# At2g45640, Histone deacetylase complex subunit SAP18 in Arabidopsis thaliana

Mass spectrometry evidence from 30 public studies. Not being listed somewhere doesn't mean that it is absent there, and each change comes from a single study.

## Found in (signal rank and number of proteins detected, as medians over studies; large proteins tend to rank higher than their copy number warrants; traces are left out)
mature pollen  no. 830 of 3700 (1 study)
whole plant  no. 1200 of 7300 (2 studies, 1000 to 1400)
seed  no. 1800 of 7800 (1 study)
rosette  no. 960 of 1600 (1 study)
embryo  no. 1100 of 1900 (1 study)
seedling  no. 2100 of 4600 (12 studies, middle half 1700 to 2500)
leaf  no. 2000 of 3100 (2 studies, 1800 to 2100)
root  no. 2800 of 6200 (4 studies, 2000 to 4900)
cell suspension culture  no. 2700 of 4800 (1 study)

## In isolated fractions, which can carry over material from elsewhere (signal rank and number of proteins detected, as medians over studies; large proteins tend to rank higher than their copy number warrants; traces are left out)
inflorescence, nuclei-enriched extract  no. 150 of 3200 (1 study)
leaf nuclei, nuclear extract  no. 220 of 1600 (1 study)

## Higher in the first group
6-day-old Arabidopsis thaliana gun1-102 mutant seedlings; lincomycin vs untreated, in gun1-102 mutant: 1.7x (n=3)

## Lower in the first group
Arabidopsis thaliana Col-0 plants; carbon starvation vs control with carbon: 1.9x (n=4)
Arabidopsis thaliana plants; carbon starvation vs control with carbon, in atg5 knockout: 3.3x (n=4)
Arabidopsis thaliana plants; carbon starvation vs control with carbon, in atg7 knockout: 5.3x (n=4)
Arabidopsis thaliana plants; carbon starvation vs control with carbon, in atg8 nine-gene mutant: 2.2x (n=4)

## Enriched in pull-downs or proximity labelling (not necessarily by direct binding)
streptavidin pull-downs from 10-day-old Arabidopsis thaliana seedlings; ACINUS-TurboID vs TurboID-YFP control: 20x (n=3)
streptavidin pull-downs from 10-day-old Arabidopsis thaliana seedlings; PININ-TurboID vs TurboID-YFP control: 27x (n=3)
streptavidin pull-downs from 10-day-old Arabidopsis thaliana seedlings; SR45-TurboID vs TurboID-YFP control: 26x (n=3)
anti-GFP pull-downs from total extracts of 10-day-old Arabidopsis thaliana seedlings; ACINUS-VENUS-TurboID pull-down vs YFP-TurboID control pull-down: quantified only in ACINUS bait (n=3)
anti-GFP pull-downs from nucleus-enriched extracts of 10-day-old Arabidopsis thaliana seedlings; ACINUS-VENUS-TurboID pull-down vs YFP-TurboID control pull-down: 850x (n=3)
streptavidin pull-downs from biotin-treated Arabidopsis thaliana seedlings expressing TurboID fusions; RSB-TurboID pull-down vs YFP-TurboID control: 14x (n=3)